**CCNL2 Cyclin-L2, Homo sapiens**

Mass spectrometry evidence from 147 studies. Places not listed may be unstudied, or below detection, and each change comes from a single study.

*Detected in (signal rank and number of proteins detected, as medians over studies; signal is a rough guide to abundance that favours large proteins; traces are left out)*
CD8+ CAR-T cells | no. 2800 of 6400 (1 study)
trophectoderm-like cells | no. 3400 of 8600 (1 study)
Flp-In T-REx 293 cells | no. 3400 of 8300 (1 study)
THP-1 cells | no. 2800 of 5400 (4 studies, 1300 to 4500)
cultured breast cell line | no. 3400 of 6900 (1 study)
fibroblasts (Homo sapiens with Human betaherpesvirus 5) | no. 3400 of 6900 (1 study)
HAP1 cells | no. 3600 of 7500 (2 studies, 3400 to 3700)
T-ALL cells | no. 3600 of 7500 (1 study)
K562 cells | no. 3600 of 7300 (6 studies, 2400 to 5200)
JeKo-1 cells | no. 3300 of 5500 (1 study)
cancer cell lines | no. 3600 of 6600 (1 study)
AML cells | no. 3500 of 6000 (3 studies, 3100 to 4400)
NALM-6 cells | no. 4100 of 8100 (1 study)
peripheral blood leukemia cells | no. 3400 of 5800 (1 study)
LM2 cells | no. 4000 of 7400 (1 study)
renal proximal tubular epithelial cells | no. 4100 of 7500 (1 study)
lymphoma cell lines | no. 4500 of 9100 (1 study)
renal proximal tubular epithelial cells (Homo sapiens with BK polyomavirus) | no. 4100 of 7500 (1 study)
HL-60 cells | no. 3600 of 5600 (2 studies, 3100 to 4100)
induced pluripotent stem cells | no. 4300 of 7900 (8 studies, middle half 3900 to 5100)
urothelial cells | no. 4200 of 7500 (1 study)
urothelial cells (Homo sapiens with BK polyomavirus) | no. 4200 of 7500 (1 study)
embryonic stem cells | no. 4400 of 8100 (4 studies, 3300 to 5900)
SEM cells | no. 4400 of 8100 (1 study)
TEX cells | no. 4100 of 6800 (1 study)
HPAC cells | no. 3900 of 6100 (1 study)
U-937 cells | no. 3700 of 5500 (2 studies, 2400 to 5000)
HCT116 cells | no. 4400 of 7500 (10 studies, middle half 3400 to 5200)
RKO cells | no. 4400 of 7300 (3 studies, 3400 to 4900)
peripheral blood mononuclear cells | no. 4000 of 5900 (1 study)
OV81.2 cells | no. 4400 of 7200 (1 study)
cancer-associated fibroblasts | no. 4100 of 6400 (1 study)
colorectal cancer organoids | no. 4100 of 6200 (1 study)
A2780 cells | no. 4500 of 7300 (1 study)
hESC-derived organoids | no. 4500 of 7200 (1 study)
N/TERT-1 keratinocytes | no. 4400 of 6900 (1 study)
GP2d cells | no. 4200 of 6200 (1 study)
TIG-3 cells | no. 4400 of 6700 (1 study)
SW620 cells | no. 4600 of 7200 (2 studies, 4000 to 5100)
fibroblasts | no. 4400 of 6800 (1 study)
PEO1 cells | no. 4300 of 6300 (1 study)
Jurkat cells | no. 4800 of 7700 (3 studies, 2500 to 5800)
iPSC-derived retinal pigment epithelium | no. 4700 of 7600 (1 study)
PC-3 cells | no. 5200 of 9000 (1 study)
HEK293 cells | no. 5000 of 8200 (9 studies, middle half 4700 to 5300)
NCI-H660 cells | no. 5400 of 9500 (1 study)
HepG2 cells | no. 4900 of 7800 (5 studies, 3600 to 5600)
T-REx-293 cells | no. 5300 of 8900 (1 study)
PSN1 cells | no. 5300 of 8900 (1 study)
OVCAR-3 cells | no. 5200 of 8700 (2 studies, 4000 to 6500)
liver sinusoidal endothelial cells | no. 4700 of 6800 (1 study)
THP-1 macrophages (Homo sapiens with Vaccinia virus) | no. 4800 of 7200 (1 study)
MDA-MB-231 cells | no. 4800 of 7300 (5 studies, 3200 to 6200)
mobilized peripheral blood CD34+ cells | no. 5200 of 8300 (1 study)
foreskin fibroblasts | no. 5400 of 9000 (1 study)
KM12 cells | no. 4700 of 6700 (1 study)
pancreatic tumor | no. 5000 of 7600 (1 study)
SK-MEL-28 cells | no. 6000 of 11000 (1 study)
THP-1 macrophages | no. 4900 of 7100 (1 study)
HEK293T cells | no. 5000 of 7400 (5 studies, 1800 to 5600)
LNCaP cells | no. 5500 of 8800 (1 study)
SW480 cells | no. 5300 of 7900 (1 study)
MV4-11 cells | no. 5500 of 8400 (2 studies, 5200 to 5800)
293T cells (Homo sapiens with Severe acute respiratory syndrome coronavirus 2) | no. 5200 of 7600 (1 study)
SNU-C5 cells (Homo sapiens with Escherichia coli) | no. 5800 of 9100 (1 study)
293T cells | no. 5300 of 7600 (1 study)
KYSE-270 cells | no. 5500 of 8300 (1 study)
leukemic stem/progenitor cells | no. 5400 of 7800 (1 study)
Merkel cell carcinoma xenograft tumor (Homo sapiens with Mus musculus) | no. 6300 of 11000 (1 study)
A375 cells | no. 5900 of 9000 (1 study)
kidney tubular epithelial cells | no. 6000 of 9200 (1 study)
embryoid bodies | no. 6200 of 9500 (1 study)
IMR-90 cells | no. 5900 of 8500 (1 study)
MDA-MB-468 cells | no. 6700 of 11000 (1 study)
1321N1 cells | no. 6700 of 11000 (1 study)
LS180 cells | no. 6800 of 11000 (1 study)
colorectal tumor | no. 6800 of 10000 (1 study)
iPSC-derived cardiomyocytes | no. 7200 of 11000 (1 study)

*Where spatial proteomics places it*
nucleus | NCI-H1568 cells, NCI-H1975 cells, NCI-H2009 cells, NCI-H727 cells
nucleosol | HCC827 cells, NCI-H322 cells

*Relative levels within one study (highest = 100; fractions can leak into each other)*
SK-BR-3 cells 100, HCC1954 cells 76, BT-549 cells 66, HCC1187 cells 58, down to HCC1569 cells 28
CAL-51 cells 100, HCC1143 cells 54, HCC38 cells 53, MCF7 cells 48, down to BT-20 cells 36
embryonic stem cells 100, embryoid bodies 86, foreskin fibroblasts 57
HCT116 cells 100, HEK293T cells 68, RPE1 cells 55, U2OS cells 41
MIA PaCa-2 cells 100, HPAC cells 54, SW1990 cells 7, PANC-1 cells 7
fractions of neural stem cells: nucleus 100, whole 29, cytosol 23
MOLM-16 cells 100, K562 cells 93, NOMO-1 cells 45

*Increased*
human A673 Ewing sarcoma cells | 3D culture vs 2D adherent culture, control shGFP cells | 1.7-fold (n=3)
human HCT-116 colon cancer cells | CB039 (24 h) vs DMSO | 1.6-fold (n=4)
human HCT-116 colon cancer cells | CB093 (24 h) vs DMSO | 1.5-fold (n=4)
human HEK293T cells | chronic heat stress 39 °C for 1 day vs 37 °C, Hsp90α knockout | 2.3-fold (n=3)
human induced pluripotent stem cells 201B7 vs human dermal fibroblasts HDF1388 in culture | iPSC 201B7 vs parental dermal fibroblasts | 6.6-fold (n=3)
human MDA-MB-231 breast cancer cells | CX-5461 (18 h) vs untreated | 1.6-fold (n=5)
human MDA-MB-231 breast cancer cells | BMH-21 (18 h) vs untreated | 1.7-fold (n=5)
human MiaPaCa-2 pancreatic cancer cells | FT709 (10 µM, 24 h) vs DMSO | 2-fold (n=6)
human PANC-1 pancreatic cancer cells | PRLX-93936 (500 nM, 10 h) vs DMSO | 1.6-fold (n=3)
human SKOV3-IP1 ovarian cancer cells | 500 nM decitabine vs untreated | 2.6-fold (n=3)

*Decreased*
10-week cortical organoids differentiated from human induced pluripotent stem cells vs human induced pluripotent stem cells (UCLiOO017-A-1 line) | cortical organoids (IDMA medium) vs undifferentiated iPSCs | quantified only in iPSC (n=3)
human HCCLM3 hepatocellular carcinoma cells | TGFB1 (10 ng/mL, 48 h) vs untreated | quantified only in untreated (n=3)
human HMC3 microglial cells | Torin2 (24 h) vs DMSO | 1.8-fold (n=3)
human HT-1080 fibrosarcoma cells | RSL3 vs vehicle (DMSO) | 1.4-fold (n=3)
NP-40-insoluble fraction of human IMR90 lung fibroblasts | replicative senescent vs proliferative | 1.6-fold (n=4)
proliferative early-passage human IMR90 lung fibroblasts | Inflachromene (5 days) vs untreated | 1.7-fold (n=3)
proliferative early-passage human IMR90 lung fibroblasts | serum starvation (0.01% FBS, 1 day) vs complete medium | 2.1-fold (n=3)
H9 human embryonic stem cells differentiating into induced neurons by NGN2 induction | day 1 vs day 0 of neuronal differentiation | 1.5-fold (n=2)
H9 human embryonic stem cells differentiating into induced neurons by NGN2 induction | day 2 vs day 0 of neuronal differentiation | 1.9-fold (n=2)
H9 human embryonic stem cells differentiating into induced neurons by NGN2 induction | day 4 vs day 0 of neuronal differentiation | 2.4-fold (n=2)
H9 human embryonic stem cells differentiating into induced neurons by NGN2 induction | day 6 vs day 0 of neuronal differentiation | 2.3-fold (n=2); this study has 3 more such comparisons
human iPSC-derived cells carrying doxycycline-inducible NGN2, cultured feeder-free | day 7 of neuronal induction vs undifferentiated iPSCs | 2-fold (n=3)
human iPSC-derived cells carrying doxycycline-inducible NGN2, cultured feeder-free | day 14 of neuronal induction vs undifferentiated iPSCs | 1.8-fold (n=3)
human iPSC-derived endothelial cells vs human induced pluripotent stem cells | iPSC-derived endothelial cells (day 21) vs undifferentiated iPSCs | 2.6-fold (n=3)
human induced pluripotent stem cells differentiated into keratinocytes in culture | day 17 of differentiation vs day 0 | 2-fold (n=5)
human KOLF2.1J iPSCs differentiated into neurons in culture | day 10 of neuronal differentiation vs undifferentiated iPSCs | 2.2-fold (n=5)
human KOLF2.1J iPSCs differentiated into neurons in culture | day 14 of neuronal differentiation vs undifferentiated iPSCs | 2.1-fold (n=5)
human KOLF2.1J iPSCs differentiated into neurons in culture | day 21 of neuronal differentiation vs undifferentiated iPSCs | 1.9-fold (n=5)
human KOLF2.1J iPSCs differentiated into neurons in culture | day 28 of neuronal differentiation vs undifferentiated iPSCs | 2.6-fold (n=5)
human NGN3-inducible iPSC-derived neurons (NGN3m line) differentiated in culture | day 5 vs day 0 of doxycycline-induced NGN3 differentiation | 2-fold (n=3)
human NGN3-inducible iPSC-derived neurons (NGN3m line) differentiated in culture | day 5 vs day 3 of doxycycline-induced NGN3 differentiation | 2.4-fold (n=3)
human Ff-I01 iPSCs differentiated into hepatocyte-like cells in 2D culture | day 13 of differentiation vs day 0 iPSCs | 1.5-fold (n=3)
human Ff-I01 iPSCs differentiated into hepatocyte-like cells in 2D culture | day 17 of differentiation vs day 0 iPSCs | 2.2-fold (n=2)
human Ff-I01 iPSCs differentiated into hepatocyte-like cells in 2D culture | day 21 of differentiation vs day 0 iPSCs | 1.7-fold (n=3)
human LUHMES cells differentiated towards neurons in culture | day 15 of differentiation vs day 0, wild type | 3.9-fold (n=3)
human MDA-MB-231 breast cancer cells | palbociclib (7 days) vs DMSO, in serum-containing medium | 1.9-fold (n=2)
human MDA-MB-231 breast cancer cells | palbociclib (7 days) vs DMSO, serum-free medium for the last 24 h | 1.6-fold (n=3)
pancreatic cells differentiated in vitro from human embryonic stem cell line HUES8 | day 59 duct-like organoids vs day 13 pancreatic progenitors | 1.5-fold (n=3)
human ReNcell neural stem cells differentiated into neurons | day 8 vs day 0 of neuronal induction, 2D culture | 2-fold (n=2)
human ReNcell neural stem cells differentiated into neurons | day 18 vs day 0 of neuronal induction, 2D culture | 2.3-fold (n=2)
human ReNcell neural stem cells differentiated into neurons | day 3 vs day 0 of neuronal induction, 3D culture | 2-fold (n=2)
human ReNcell neural stem cells differentiated into neurons | day 8 vs day 0 of neuronal induction, 3D culture | 2-fold (n=2)
human ReNcell neural stem cells differentiated into neurons | day 18 vs day 0 of neuronal induction, 3D culture | 2.8-fold (n=2)

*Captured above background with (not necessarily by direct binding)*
anti-FLAG pull-downs from human DU145 cells | SpCas9-Flag pull-down vs negative control pull-down | quantified only in SpCas9-Flag (n=3)
streptavidin pull-downs of biotinylated proteins from human HEK293 Flp-In T-REx cells expressing FLAG-TurboID constructs | full-length RNPS1-TurboID vs NLS-TurboID control | quantified only in RNPS1 full-length (n=4)
streptavidin pull-downs from human HEK293 cells | tLT330-BirA*Flag pull-down vs BirA*Flag alone | 3.4-fold (n=3)
Strep-Tactin pull-downs from human HEK293T cell lysate | H1.2 pull-down vs empty beads | quantified only in H1.2 (n=3)
streptavidin pull-downs from human HEK293T (Flp-In T-REx 293) cells with tetracycline-induced expression of the biotin ligase BirA*, grown with biotin | PSMA4-BirA* pull-down vs BirA* alone | 2.6-fold (n=4)
anti-FLAG pull-downs from human HEK293T cells | Flag-YTHDC1 pull-down vs empty vector pull-down | quantified only in YTHDC1 WT (n=3)
pull-downs from nuclear and chromatin lysates of human THP-1 cells | CDK11 pull-down vs rabbit IgG, DMSO-treated cells | quantified only in CDK11 DMSO (n=3)
pull-downs from nuclear and chromatin lysates of human THP-1 cells | CDK11 pull-down vs rabbit IgG, OTS964-treated cells | quantified only in CDK11 OTS964 (n=3)

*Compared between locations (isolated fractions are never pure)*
Homo sapiens CD4+ T cells | membrane/organelle fraction vs cytosol, resting cells | 2-fold higher (n=3)
Homo sapiens | foreskin fibroblasts vs H9 embryonic stem cells | 1.5-fold lower (n=3)
Homo sapiens | foreskin fibroblasts vs HS980 embryonic stem cells | 1.7-fold lower (n=3)
human neural stem cells | nucleus vs whole cell input | 3.4-fold higher (n=4)
human neural stem cells | nucleus vs cytosol | 4.3-fold higher (n=4)

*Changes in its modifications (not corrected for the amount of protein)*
S25 phosphorylation (Q96S94): human cardiac myocytes (HCM) in culture | 10% serum (10 min) vs untreated | 8.1-fold lower (n=4)
S25 phosphorylation (Q96S94): human ML-1 cells | 10% serum (10 min) vs untreated | 10-fold lower (n=4)
S330 phosphorylation (Q96S94): human BL-2 Burkitt lymphoma cells | 30 min anti-IgM stimulation vs unstimulated, both with DMSO solvent | 1.8-fold lower (n=2)
S330 phosphorylation (Q96S94): human Jurkat T cells | activation for 15 min vs unstimulated | 1.6-fold lower (n=3)
S330 phosphorylation (Q96S94): human Jurkat T cells | activation for 6 h vs unstimulated | 2.1-fold lower (n=3)
S330 phosphorylation (Q96S94): human OVCAR5 ovarian cancer cells | cisplatin for 24 h vs untreated, V5 control cells | 2.1-fold lower (n=4)
S330 phosphorylation (Q96S94): human OVCAR5 ovarian cancer cells | cisplatin for 24 h vs untreated, V5-CT45 cells | 2.5-fold lower (n=4)
S330 phosphorylation (Q96S94): human retinal pigment epithelial cells | USP7 inhibitor (2 h) vs untreated | 1.4-fold lower (n=3)
S330 phosphorylation (Q96S94): human retinal pigment epithelial cells | USP7 inhibitor (4 h) vs untreated | 1.6-fold lower (n=2)
S330 phosphorylation (Q96S94): human RPE1 epithelial cells | DYRK1B-SFB overexpression (doxycycline, 36 h) vs DYRK1B control line | 1.5-fold lower (n=2)
S330 phosphorylation (Q96S94): human RPE-1 retinal pigment epithelial cells | DYRK1A(WT)-SFB overexpression vs parental | 2.5-fold lower (n=4)
S330 phosphorylation (Q96S94): human RPE-1 retinal pigment epithelial cells | kinase-dead DYRK1A(K188R)-SFB vs wild-type DYRK1A-SFB overexpression | 2-fold higher (n=4)
S330 phosphorylation (Q96S94): human pluripotent stem cells differentiating into cerebral organoids | 8 days vs 0 min of differentiation | 1.4-fold lower (n=4)
S330 phosphorylation (Q96S94): human T24 bladder cancer cells | hypoxia and glucose deprivation vs normoxia and glucose-replete | 2.5-fold lower (n=3)
S338 phosphorylation (Q96S94): human retinal pigment epithelial cells | USP7 inhibitor (4 h) vs untreated | 1.6-fold lower (n=2)
S338 phosphorylation (Q96S94): human retinal pigment epithelial cells | okadaic acid vs untreated | 1.4-fold lower (n=3)
S338 phosphorylation (Q96S94): human pluripotent stem cells differentiating into cerebral organoids | 8 days vs 0 min of differentiation | 1.6-fold lower (n=4)
S348 phosphorylation (Q96S94): human OVCAR5 ovarian cancer cells | cisplatin for 24 h vs untreated, V5-CT45 cells | 2.2-fold lower (n=4)
S348 phosphorylation (Q96S94): human retinal pigment epithelial cells | USP7 inhibitor (2 h) vs untreated | 1.4-fold lower (n=3)
S348 phosphorylation (Q96S94): human retinal pigment epithelial cells | USP7 inhibitor (4 h) vs untreated | 1.6-fold lower (n=2)
S348 phosphorylation (Q96S94): human RPE1 epithelial cells | DYRK1B-SFB overexpression (doxycycline, 36 h) vs DYRK1B control line | 2.4-fold lower (n=2)
S348 phosphorylation (Q96S94): human pluripotent stem cells differentiating into cerebral organoids | 8 days vs 0 min of differentiation | 1.3-fold lower (n=4)
S348 phosphorylation (Q96S94): human SW-480 colorectal adenocarcinoma cells | LB-100 (4 µM, 12 h) vs untreated | 1.7-fold lower (n=4)
S351 phosphorylation (Q96S94): human 59M ovarian cancer cells | CT45 siRNA vs control siRNA, carboplatin | quantified only in siCT45 carboplatin (n=4)
S369 phosphorylation (Q96S94): human JMSU1 bladder cancer cells | erdafitinib-resistant vs parental | 10-fold lower (n=3)
S369 phosphorylation (Q96S94): human OVCAR5 ovarian cancer cells | cisplatin for 24 h vs untreated, V5-CT45 cells | 1.9-fold lower (n=4)
S369 phosphorylation (Q96S94): human RPE1 epithelial cells | DYRK1B-SFB overexpression (doxycycline, 36 h) vs DYRK1B control line | 1.4-fold lower (n=2)
S369 phosphorylation (Q96S94): human pluripotent stem cells differentiating into cerebral organoids | 8 days vs 0 min of differentiation | 1.4-fold lower (n=4)
S427 phosphorylation (Q96S94): human pluripotent stem cells differentiating into cerebral organoids | 1 day vs 0 min of differentiation | 1.4-fold lower (n=4)
S427 phosphorylation (Q96S94): human pluripotent stem cells differentiating into cerebral organoids | 4 days vs 0 min of differentiation | 1.8-fold lower (n=4)
S427 phosphorylation (Q96S94): human pluripotent stem cells differentiating into cerebral organoids | 8 days vs 0 min of differentiation | 1.7-fold lower (n=4)
S473 phosphorylation (Q96S94): human retinal pigment epithelial cells | USP7 inhibitor (2 h) vs untreated | 1.6-fold lower (n=3)